# Bacteroides thetaiotaomicron OMP_b-brl_3 domain-containing protein (BT_1937) [Q8A6E7]

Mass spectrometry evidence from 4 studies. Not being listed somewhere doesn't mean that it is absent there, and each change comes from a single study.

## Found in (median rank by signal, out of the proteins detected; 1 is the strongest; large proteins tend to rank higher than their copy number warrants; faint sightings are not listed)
• cultured cells: #1100 of 2000 (2 studies, 1000 to 1200)

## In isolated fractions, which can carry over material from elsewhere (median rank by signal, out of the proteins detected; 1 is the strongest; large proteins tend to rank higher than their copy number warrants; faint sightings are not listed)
• cultured cells, outer membrane vesicles: #190 of 760 (1 study)

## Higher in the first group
• glucose-6-phosphate dehydrogenase (BT1221) deletion vs wild type, in outer membrane vesicles from cultures of Bacteroides thetaiotaomicron VPI-5482: 1.8-fold (n=5)

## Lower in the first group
• egg-white protein vs glucose as sole carbon source, in Bacteroides thetaiotaomicron VPI-5482 cultures in minimal medium: 1.8-fold (n=3)
• soy protein vs glucose as sole carbon source, in Bacteroides thetaiotaomicron VPI-5482 cultures in minimal medium: 2-fold (n=3)
• bamH deletion vs wild type, in total membrane fraction of Bacteroides thetaiotaomicron VPI-5482 cultured anaerobically in rich medium: 5.9-fold (n=3)
• BT1221 (G6PDH) deletion vs wild type, in whole cells of Bacteroides thetaiotaomicron VPI-5482: 6.1-fold (n=6)
• rokA (glucokinase) deletion vs wild type, in whole cells of Bacteroides thetaiotaomicron VPI-5482: 2.7-fold (n=5)
• rokA deletion in ppGpp0 background vs ppGpp0 alone, in whole cells of Bacteroides thetaiotaomicron VPI-5482: 2.4-fold (n=6)